Title: LOC100284721 (3-N-debenzoyl-2-deoxytaxol N-benzoyltransferase), Zea mays

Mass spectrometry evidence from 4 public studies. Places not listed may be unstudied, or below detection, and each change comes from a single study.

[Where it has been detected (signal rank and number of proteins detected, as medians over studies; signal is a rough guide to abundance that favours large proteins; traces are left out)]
* root: rank 190 of 1000 (3 studies, 120 to 720)
* leaf: rank 340 of 1500 (1 study)

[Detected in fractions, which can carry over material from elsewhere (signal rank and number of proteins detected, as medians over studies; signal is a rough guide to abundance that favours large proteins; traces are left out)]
* leaf, depleted of abundant proteins: rank 560 of 2100 (1 study)

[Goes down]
* PEG osmotic stress vs control in tolerant line, in leaves of popcorn maize seedlings of the osmotic-tolerant inbred line 1824-2: 1.5× (n=3)
* PEG osmotic stress vs control in sensitive line, in leaves of popcorn maize seedlings of the osmotic-sensitive inbred line 1877-3: 1.8× (n=3)